## 3-isopropylmalate dehydrogenase (leuB), Yersinia pestis

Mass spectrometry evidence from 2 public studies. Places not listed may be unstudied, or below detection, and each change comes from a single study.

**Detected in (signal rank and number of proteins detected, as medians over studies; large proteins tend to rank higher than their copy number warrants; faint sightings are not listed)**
- flea proventriculus (Yersinia pestis with Xenopsylla cheopis); #860 of 1300 (1 study)

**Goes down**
- Yersinia pestis KIM10+ grown in LB broth at 21 °C to mid-exponential phase; hdfR deletion vs wild type, grown at 21 °C: 1.6× (n=5)
- Yersinia pestis KIM10+ grown in LB broth at 37 °C to mid-exponential phase; hdfR deletion vs wild type, grown at 37 °C: 1.6× (n=5)